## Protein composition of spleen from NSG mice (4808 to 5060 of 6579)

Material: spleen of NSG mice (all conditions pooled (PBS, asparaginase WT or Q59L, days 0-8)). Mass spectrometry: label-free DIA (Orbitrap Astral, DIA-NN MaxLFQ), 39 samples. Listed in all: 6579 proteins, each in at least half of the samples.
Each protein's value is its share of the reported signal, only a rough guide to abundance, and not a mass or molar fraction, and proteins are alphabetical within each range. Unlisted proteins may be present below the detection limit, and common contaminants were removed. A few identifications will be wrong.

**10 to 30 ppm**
  Abcc5
  Abhd10
  Abi3bp
  Abraxas1
  Accs
  Adgrg1
  Aebp1
  Alg10b
  Alg3
  Amy2a5
  Ap4s1
  Arhgap23
  Arhgap42
  Aspa
  Atg16l1
  Atp11b
  Atpaf1
  Atrx
  Atxn2
  Borcs5
  Brap
  C1s1
  Card19
  Card9
  Cars2
  Cbll1
  Ccdc51
  Ccdc9
  Cdk17
  Cdkal1
  Cdv3
  Cemip2
  Chdh
  Chek1
  Chl1
  Clcn7
  Clec4a
  Cnot6l
  Cnot8
  Cnst
  Cobll1
  Cog8
  Coq5
  Coq6
  Coq8a
  Coq8b
  Cracd
  Ctc1
  Ctdnep1
  Ctdspl
  Cwf19l2
  Dapp1
  Dcaf11
  Dctpp1
  Ddhd1
  Ddrgk1
  Ddx11
  Ddx20
  Degs1
  Dhx57
  Dmxl2
  Dnaaf5
  Dnajc24
  Dnajc5
  Dvl3
  Ears2
  Ece1
  Edem3
  Efemp1
  Elmod2
  Emc3
  Epha2
  Exosc6
  Fam120c
  Fam76b
  Fbxo6
  Fbxo9
  Fcsk
  Fmod
  Frmd4a
  Gab1
  Gins3
  Gins4
  Gnb4
  Golga1
  Gpc1
  Guf1
  Hace1
  Hcfc2
  Hddc2
  Hikeshi
  Hpse
  Hspbap1
  Igsf6
  Ikzf1
  Il6st
  Ints6
  Ip6k1
  Irf5
  Irf7
  Katnb1
  Kdm2a
  Kidins220
  Kif13a
  Kif1b
  Kifbp
  Kit
  Lag3
  Lat
  Leo1
  Llph
  Lrrc20
  Lrrk2
  Lrrn4
  Map3k7
  Map4k4
  Mapk12
  Masp2
  Mcur1
  Meak7
  Mettl3
  Mib1
  Mical2
  Micu2
  Mkrn2
  Morc3
  Morf4l2
  Mrpl17
  Mrpl23
  Mrpl41
  Mrpl45
  Mrpl49
  Mrps17
  Mrps7
  Mtmr10
  Myct1
  Nars2
  Ncaph2
  Ncbp3
  Ncoa2
  Ndufaf7
  Nefm
  Nenf
  Nfatc2
  Nfxl1
  Nova1
  Nufip2
  Otud7b
  P2ry12
  Pacc1
  Pacsin3
  Paxbp1
  Pcf11
  Pde2a
  Pde4dip
  Pex6
  Pfdn5
  Pfkfb4
  Pi4kb
  Pip5k1a
  Pirb
  Pld1
  Plk1
  Pnpla6
  Pom121
  Ppil4
  Ppp1r10
  Ppp1r3d
  Ppp2r5e
  Pram1
  Psme3ip1
  Ptgir
  Pwp2
  Pxdn
  Pycard
  Rab31
  Rbm6
  Rbms2
  Retreg3
  Rfx1
  Rgl1
  Rgl2
  Rint1
  Rogdi
  Rprd2
  Rxra
  Samsn1
  Sbf2
  Scaf1
  Scamp5
  Sco2
  Selenos
  Selenot
  Sfswap
  Slain2
  Slc12a5
  Slc16a10
  Slc4a2
  Slc7a6os
  Slc7a8
  Smg7
  Snap47
  Snx11
  Snx13
  Spg11
  Spg7
  Spn
  Ssbp1
  Ssbp2
  Strada
  Syngr1
  Syt1
  Taf6
  Tarbp1
  Tbl1xr1
  Tdp1
  Tgs1
  Timm13
  Timm8a1
  Tle3
  Tmem104
  Tmem263
  Tmem87a
  Tor1b
  Traf7
  Tram1
  Trex1
  Trim14
  Trim32
  Trim65
  Tsen34
  Ttc7b
  Tyk2
  Ubac2
  Ube2g1
  Ube3b
  Uhrf2
  Use1
  Usp48
  Vipas39
  Vps53
  Washc3
  Wdr3
  Wdr73
  Wipf2
  Wrn
  Wtap
  Wwp1
  Xpc
  Yrdc
  Znf326
  Znf511
  Znf598